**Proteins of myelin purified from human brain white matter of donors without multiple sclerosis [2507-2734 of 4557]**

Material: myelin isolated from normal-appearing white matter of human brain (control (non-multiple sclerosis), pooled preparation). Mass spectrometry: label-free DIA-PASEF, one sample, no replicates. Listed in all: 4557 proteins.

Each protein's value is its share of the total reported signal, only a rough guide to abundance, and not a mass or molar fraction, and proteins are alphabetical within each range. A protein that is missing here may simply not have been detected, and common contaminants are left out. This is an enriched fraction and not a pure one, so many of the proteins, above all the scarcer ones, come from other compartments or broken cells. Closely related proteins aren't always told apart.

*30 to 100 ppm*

| Gene name | Name | Usual location |
| --- | --- | --- |
| AARS2 | Alanine--tRNA ligase, mitochondrial | mitochondrion |
| ABCB9 | ABC-type oligopeptide transporter ABCB9 | lysosome |
| ABTB2 | Ankyrin repeat and BTB/POZ domain-containing protein 2 |  |
| ADCY3 | Adenylate cyclase type 3 | cell membrane and cytoplasm |
| AGT | Angiotensinogen | secreted |
| ALDH1A1 | Aldehyde dehydrogenase 1A1 | cytoplasm and cytosol |
| AMPD3 | AMP deaminase 3 |  |
| AMPH | Amphiphysin | cytoplasmic vesicle and secretory vesicle |
| ANP32B | Acidic leucine-rich nuclear phosphoprotein 32 family member B | nucleus and cytoplasm |
| ANXA3 | Annexin A3 |  |
| AP3M1 | AP-3 complex subunit mu-1 | Golgi and cytoplasmic vesicle membrane |
| APEX1 | DNA repair nuclease/redox regulator APEX1 | nucleus and nucleolus |
| APLP1 | Amyloid beta precursor like protein 1 | cell membrane and cytoplasm |
| APOA1 | Apolipoprotein A-I | secreted |
| ARFGAP1 | ADP-ribosylation factor GTPase-activating protein 1 | cytoplasm and Golgi |
| ARFGAP2 | ADP-ribosylation factor GTPase-activating protein 2 | cytoplasm and Golgi |
| ARG1 | Arginase-1 | cytoplasm and cytoplasmic granule |
| ARHGAP39 | Rho GTPase-activating protein 39 | nucleus |
| ARHGEF12 | Rho guanine nucleotide exchange factor 12 | cytoplasm and membrane |
| ARL2BP | ADP-ribosylation factor-like protein 2-binding protein | cytoplasm and mitochondrion |
| ARRB1 | Beta-arrestin-1 | cytoplasm and nucleus |
| ASRGL1 | Isoaspartyl peptidase/L-asparaginase | cytoplasm |
| ATPAF2 | ATP synthase mitochondrial F1 complex assembly factor 2 | mitochondrion |
| BAX | Apoptosis regulator BAX | mitochondrion and cytoplasm |
| BCAT1 | Branched-chain-amino-acid aminotransferase, cytosolic | cytoplasm |
| BCHE | Cholinesterase | secreted |
| BRSK1 | Serine/threonine-protein kinase BRSK1 | cytoplasm and nucleus |
| BUB3 | Mitotic checkpoint protein BUB3 | nucleus and chromosome |
| CAMKK1 | Calcium/calmodulin-dependent protein kinase kinase 1 | cytoplasm and nucleus |
| CAMLG | Guided entry of tail-anchored proteins factor CAMLG | endoplasmic reticulum |
| CAV2 | Caveolin-2 | nucleus and cytoplasm |
| CAVIN1 | Caveolae-associated protein 1 | membrane and caveola |
| CDC23 | Cell division cycle protein 23 homolog |  |
| CDIPT | CDP-diacylglycerol--inositol 3-phosphatidyltransferase | endoplasmic reticulum and cell membrane |
| CHDH | Choline dehydrogenase, mitochondrial | mitochondrion |
| CHL1 | Neural cell adhesion molecule L1-like protein | cell membrane and secreted |
| CHORDC1 | Cysteine and histidine-rich domain-containing protein 1 |  |
| CHUK | Inhibitor of nuclear factor kappa-B kinase subunit alpha | cytoplasm and nucleus |
| CNK3/IPCEF1 | CNK3/IPCEF1 fusion protein |  |
| COPG2 | Coatomer subunit gamma-2 | cytoplasm and cytosol |
| COPS8 | COP9 signalosome complex subunit 8 | cytoplasm and nucleus |
| COPZ1 | Coatomer subunit zeta-1 | cytoplasm and Golgi |
| COQ6 | Ubiquinone biosynthesis monooxygenase COQ6, mitochondrial | mitochondrion and Golgi |
| COQ7 | NADPH-dependent 3-demethoxyubiquinone 3-hydroxylase, mitochondrial | mitochondrion and nucleus |
| COQ8A | Atypical kinase COQ8A, mitochondrial | mitochondrion |
| COQ9 | Ubiquinone biosynthesis protein COQ9, mitochondrial | mitochondrion |
| CP | Ceruloplasmin | secreted |
| CROCC | Rootletin | cytoplasm and cytoskeleton |
| CSNK1E | Casein kinase I isoform epsilon | cytoplasm and nucleus |
| D2HGDH | D-2-hydroxyglutarate dehydrogenase, mitochondrial | mitochondrion |
| DARS2 | Aspartate--tRNA ligase, mitochondrial | mitochondrion |
| DDHD1 | Phospholipase DDHD1 | cytoplasm |
| DDRGK1 | DDRGK domain-containing protein 1 | endoplasmic reticulum |
| DDX17 | Probable ATP-dependent RNA helicase DDX17 | nucleus and nucleolus |
| DECR1 | 2,4-dienoyl-CoA reductase [(3E)-enoyl-CoA-producing], mitochondrial | mitochondrion |
| DENND11 | DENN domain-containing protein 11 |  |
| DERA | Deoxyribose-phosphate aldolase | cytoplasm and cytoplasmic granule |
| DKK3 | Dickkopf-related protein 3 | secreted |
| DMD | Dystrophin | cell membrane and sarcolemma |
| DMXL1 | DmX-like protein 1 |  |
| DTNA | Dystrobrevin alpha | cytoplasm and synapse |
| DUSP15 | Dual specificity protein phosphatase 15 | cytoplasm and cell membrane |
| ECPAS | Proteasome adapter and scaffold protein ECM29 | endoplasmic reticulum and endosome |
| EEF1E1 | Eukaryotic translation elongation factor 1 epsilon-1 | cytoplasm and cytosol |
| EIF2B5 | Translation initiation factor eIF2B subunit epsilon | cytoplasm and cytosol |
| EIF2S3 | Eukaryotic translation initiation factor 2 subunit 3 | cytoplasm and cytosol |
| EIF3K | Eukaryotic translation initiation factor 3 subunit K | nucleus and cytoplasm |
| ENPP2 | Autotaxin | secreted |
| ENTPD3 | Ectonucleoside triphosphate diphosphohydrolase 3 | cell membrane |
| ERBIN | Erbin | cell junction and hemidesmosome |
| EVI2A | Protein EVI2A | membrane |
| EXOC4 | Exocyst complex component 4 | midbody and midbody ring |
| F8A1 | 40-kDa huntingtin-associated protein | cytoplasm and nucleus |
| FAF2 | FAS-associated factor 2 | cytoplasm and lipid droplet |
| FAM171B | Protein FAM171B | cytoplasmic granule and membrane |
| FBXL16 | F-box/LRR-repeat protein 16 |  |
| FCSK | L-fucose kinase |  |
| FDXR | NADPH:adrenodoxin oxidoreductase, mitochondrial | mitochondrion |
| FIG4 | Polyphosphoinositide phosphatase | endosome membrane |
| FMR1 | Fragile X messenger ribonucleoprotein 1 | cytoplasm and cytoplasmic ribonucleoprotein granule |
| G3BP1 | Ras GTPase-activating protein-binding protein 1 | cytoplasm and cytosol |
| GABARAPL1 | Gamma-aminobutyric acid receptor-associated protein-like 1 | cytoplasmic vesicle and autophagosome |
| GBA1 | Lysosomal acid glucosylceramidase | lysosome |
| GEMIN5 | Gem-associated protein 5 | nucleus and nucleoplasm |
| GGA3 | ADP-ribosylation factor-binding protein GGA3 | Golgi and endosome membrane |
| GLS2 | Glutaminase liver isoform, mitochondrial | mitochondrion |
| GNPDA1 | Glucosamine-6-phosphate deaminase 1 | cytoplasm |
| GPAT4 | Glycerol-3-phosphate acyltransferase 4 | endoplasmic reticulum |
| GPC1 | Glypican-1 | cell membrane and endosome |
| GPSM1 | G-protein-signaling modulator 1 | cytoplasm and cytosol |
| GRK6 | G protein-coupled receptor kinase 6 | membrane |
| GRPEL1 | GrpE protein homolog 1, mitochondrial | mitochondrion |
| GSK3B | Glycogen synthase kinase-3 beta | cytoplasm and nucleus |
| HAX1 | HCLS1-associated protein X-1 | mitochondrion and endoplasmic reticulum |
| HBS1L | HBS1-like protein | cytoplasm |
| HCCS | Holocytochrome c-type synthase | mitochondrion and membrane |
| HIGD1A | HIG1 domain family member 1A, mitochondrial | mitochondrion |
| HNRNPU | Heterogeneous nuclear ribonucleoprotein U | nucleus and chromosome |
| HSD17B11 | Estradiol 17-beta-dehydrogenase 11 | endoplasmic reticulum and lipid droplet |
| ICA1L | Islet cell autoantigen 1-like protein |  |
| IFT25 | Intraflagellar transport protein 25 homolog | cell projection and cilium |
| ILF2 | Interleukin enhancer-binding factor 2 | nucleus and nucleolus |
| ILK | Scaffold protein ILK | cell junction and focal adhesion |
| IMPA1 | Inositol monophosphatase 1 | cytoplasm |
| ISCA2 | Iron-sulfur cluster assembly 2 homolog, mitochondrial | mitochondrion |
| ITFG1 | T-cell immunomodulatory protein | secreted and membrane |
| ITIH4 | Inter-alpha-trypsin inhibitor heavy chain H4 | secreted |
| KLHL42 | Kelch-like protein 42 | cytoplasm and cytoskeleton |
| KLK6 | Kallikrein-6 | secreted and nucleus |
| KPNA3 | Importin subunit alpha-4 | cytoplasm and nucleus |
| KRT18 | Keratin, type I cytoskeletal 18 | nucleus and cytoplasm |
| KRT7 | Keratin, type II cytoskeletal 7 | cytoplasm |
| LETMD1 | LETM1 domain-containing protein 1 | mitochondrion and nucleus |
| LGALS8 | Galectin-8 | cytoplasmic vesicle and cytoplasm |
| LMF1 | Lipase maturation factor 1 | endoplasmic reticulum |
| LPCAT2 | Lysophosphatidylcholine acyltransferase 2 | endoplasmic reticulum and Golgi |
| LPCAT4 | Lysophospholipid acyltransferase LPCAT4 | endoplasmic reticulum |
| LRRC8B | Volume-regulated anion channel subunit LRRC8B | cell membrane and endoplasmic reticulum |
| LZTFL1 | Leucine zipper transcription factor-like protein 1 | cytoplasm |
| MACROD1 | ADP-ribose glycohydrolase MACROD1 | nucleus |
| MCCC2 | Methylcrotonoyl-CoA carboxylase beta chain, mitochondrial | mitochondrion |
| MFF | Mitochondrial fission factor | mitochondrion and peroxisome |
| MINDY2 | Ubiquitin carboxyl-terminal hydrolase MINDY-2 |  |
| MRPS10 | Small ribosomal subunit protein uS10m | mitochondrion |
| MRPS11 | Small ribosomal subunit protein uS11m | mitochondrion |
| MRPS27 | Small ribosomal subunit protein mS27 | cytoplasm and mitochondrion |
| NAA15 | N-alpha-acetyltransferase 15, NatA auxiliary subunit | cytoplasm and nucleus |
| NAV1 | Neuron navigator 1 | cytoplasm and cytoskeleton |
| NAXD | ATP-dependent (S)-NAD(P)H-hydrate dehydratase | mitochondrion |
| NBAS | NBAS subunit of NRZ tethering complex | cytoplasm and endoplasmic reticulum |
| NDUFB7 | NADH dehydrogenase [ubiquinone] 1 beta subcomplex subunit 7 | mitochondrion |
| NECAP1 | Adaptin ear-binding coat-associated protein 1 | cytoplasmic vesicle and clathrin-coated vesicle membrane |
| NEK9 | Serine/threonine-protein kinase Nek9 | cytoplasm and nucleus |
| NF2 | Merlin | cell projection and filopodium membrane |
| NISCH | Nischarin | cell membrane and cytoplasm |
| NIT1 | Deaminated glutathione amidase | mitochondrion and cytoplasm |
| NLN | Neurolysin, mitochondrial | mitochondrion and cytoplasm |
| NMT1 | Glycylpeptide N-tetradecanoyltransferase 1 | cytoplasm and cytosol |
| NOCT | Nocturnin | cytoplasm and nucleus |
| NRXN1 | Neurexin-1 | presynaptic cell membrane |
| NTRK2 | BDNF/NT-3 growth factors receptor | cell membrane and endosome membrane |
| NUCB1 | Nucleobindin-1 | Golgi and cytoplasm |
| NUTF2 | Nuclear transport factor 2 | cytoplasm and cytosol |
| OSBPL6 | Oxysterol-binding protein-related protein 6 | cytoplasm and cytosol |
| OXSM | 3-oxoacyl-[acyl-carrier-protein] synthase, mitochondrial | mitochondrion |
| PALS1 | Protein PALS1 | Golgi and cell membrane |
| PDK1 | [Pyruvate dehydrogenase (acetyl-transferring)] kinase isozyme 1, mitochondrial | mitochondrion |
| PDZD8 | PDZ domain-containing protein 8 | endoplasmic reticulum |
| PGAM2 | Phosphoglycerate mutase 2 |  |
| PHAF1 | Phagosome assembly factor 1 | cytoplasm and preautophagosomal structure |
| PIP4P1 | Type 1 phosphatidylinositol 4,5-bisphosphate 4-phosphatase | late endosome membrane and lysosome |
| PLCD3 | 1-phosphatidylinositol 4,5-bisphosphate phosphodiesterase delta-3 | membrane and cytoplasm |
| PLD3 | 5'-3' exonuclease PLD3 | endoplasmic reticulum and lysosome |
| PLSCR3 | Phospholipid scramblase 3 | mitochondrion and nucleus |
| PNPO | Pyridoxine-5'-phosphate oxidase |  |
| PPEF1 | Serine/threonine-protein phosphatase with EF-hands 1 |  |
| PPOX | Protoporphyrinogen oxidase | mitochondrion |
| PRKAR1B | cAMP-dependent protein kinase type I-beta regulatory subunit | cell membrane |
| PRKAR2B | cAMP-dependent protein kinase type II-beta regulatory subunit | cytoplasm and cell membrane |
| PRKN | E3 ubiquitin-protein ligase parkin | cytoplasm and cytosol |
| PSMB4 | Proteasome subunit beta type-4 | cytoplasm and nucleus |
| PSMB7 | Proteasome subunit beta type-7 | cytoplasm and nucleus |
| PTPDC1 | Protein tyrosine phosphatase domain-containing protein 1 |  |
| PYCR2 | Pyrroline-5-carboxylate reductase 2 | cytoplasm and mitochondrion |
| QKI | KH domain-containing RNA-binding protein QKI | nucleus and cytoplasm |
| RAB9B | Ras-related protein Rab-9B | cell membrane and cytoplasmic vesicle |
| RABGEF1 | Rab5 GDP/GTP exchange factor | cytoplasm and early endosome |
| RANBP9 | Ran-binding protein 9 | cytoplasm and nucleus |
| RCBTB1 | RCC1 and BTB domain-containing protein 1 | nucleus |
| RHOU | Rho-related GTP-binding protein RhoU | cell membrane and Golgi |
| RIMKLA | N-acetylaspartylglutamate synthase A | cytoplasm |
| RINT1 | RAD50-interacting protein 1 | cytoplasm and endoplasmic reticulum |
| RPA2 | Replication protein A 32 kDa subunit | nucleus and pml body |
| RPH3A | Rabphilin-3A | cytoplasmic vesicle and secretory vesicle |
| RPL17 | Large ribosomal subunit protein uL22 | cytoplasm |
| RPS15 | Small ribosomal subunit protein uS19 | cytoplasm |
| RPS5 | Small ribosomal subunit protein uS7 | cytoplasm and nucleus |
| SASH1 | SAM and SH3 domain-containing protein 1 | cytoplasm |
| SCN8A | Sodium channel protein type 8 subunit alpha | cell membrane and cell projection |
| SCO1 | Protein SCO1 homolog, mitochondrial | mitochondrion |
| SEMA4D | Semaphorin-4D | cell membrane |
| SERINC3 | Serine incorporator 3 | cell membrane and Golgi |
| SERPINI1 | Neuroserpin | secreted and cytoplasmic vesicle |
| SF3B3 | Splicing factor 3B subunit 3 | nucleus |
| SLC12A6 | Solute carrier family 12 member 6 | cell membrane and basolateral cell membrane |
| SLC25A24 | Mitochondrial adenyl nucleotide antiporter SLC25A24 | mitochondrion |
| SLC30A1 | Proton-coupled zinc antiporter SLC30A1 | cell membrane and basolateral cell membrane |
| SLC43A2 | Large neutral amino acids transporter small subunit 4 | cell membrane and basolateral cell membrane |
| SLC4A3 | Anion exchange protein 3 | cell membrane |
| SMAD2 | Mothers against decapentaplegic homolog 2 | cytoplasm and nucleus |
| SMPD3 | Sphingomyelin phosphodiesterase 3 | Golgi and cell membrane |
| SNRPD3 | Small nuclear ribonucleoprotein Sm D3 | cytoplasm and cytosol |
| SORL1 | Sortilin-related receptor | Golgi and endosome membrane |
| SPCS3 | Signal peptidase complex subunit 3 | endoplasmic reticulum |
| SPR | Sepiapterin reductase | cytoplasm |
| SPRYD7 | SPRY domain-containing protein 7 |  |
| SRP68 | Signal recognition particle subunit SRP68 | cytoplasm and nucleus |
| STAT2 | Signal transducer and activator of transcription 2 | cytoplasm and nucleus |
| STK25 | Serine/threonine-protein kinase 25 | cytoplasm and Golgi |
| STX16 | Syntaxin-16 | Golgi and cytoplasm |
| SUPV3L1 | ATP-dependent RNA helicase SUPV3L1, mitochondrial | nucleus and mitochondrion |
| SV2C | Synaptic vesicle glycoprotein 2C | cytoplasmic vesicle and secretory vesicle |
| TACC1 | Transforming acidic coiled-coil-containing protein 1 | cytoplasm and nucleus |
| TBCE | Tubulin-specific chaperone E | cytoplasm and cytoskeleton |
| TBCEL | Tubulin-specific chaperone cofactor E-like protein | cytoplasm and cytoskeleton |
| TCP11L1 | T-complex protein 11-like protein 1 |  |
| TIGAR | Fructose-2,6-bisphosphatase TIGAR | cytoplasm and nucleus |
| TM6SF1 | Transmembrane 6 superfamily member 1 | lysosome |
| TM9SF2 | Transmembrane 9 superfamily member 2 | endosome membrane and Golgi |
| TMEM94 | Transmembrane protein 94 | endoplasmic reticulum |
| TOMM40L | Mitochondrial import receptor subunit TOM40B | mitochondrion |
| TRIM3 | Tripartite motif-containing protein 3 | cytoplasm and early endosome |
| TSPO | Translocator protein | mitochondrion |
| UQCRH | Cytochrome b-c1 complex subunit 6, mitochondrial | mitochondrion |
| USP12 | Ubiquitin carboxyl-terminal hydrolase 12 | nucleus and cytoplasm |
| UTRN | Utrophin | postsynaptic cell membrane and cytoplasm |
| VPS50 | Syndetin | recycling endosome and membrane |
| VPS8 | Vacuolar protein sorting-associated protein 8 homolog | early endosome |
| VTA1 | Vacuolar protein sorting-associated protein VTA1 homolog | cytoplasm and endosome membrane |
| WASF2 | Actin-binding protein WASF2 | cytoplasm and cytoskeleton |
| WASL | Actin nucleation-promoting factor WASL | cytoplasm and cytoskeleton |
| WDFY1 | WD repeat and FYVE domain-containing protein 1 | early endosome |
| WDFY2 | WD repeat and FYVE domain-containing protein 2 | endosome and early endosome |
| WDR45 | WD repeat domain phosphoinositide-interacting protein 4 | preautophagosomal structure and cytoplasm |
| WWOX | WW domain-containing oxidoreductase | cytoplasm and nucleus |
| XPO7 | Exportin-7 | cytoplasm and nucleus |
| ZC3H7B | Zinc finger CCCH domain-containing protein 7B | nucleus |
| ZFYVE1 | Zinc finger FYVE domain-containing protein 1 | Golgi and endoplasmic reticulum |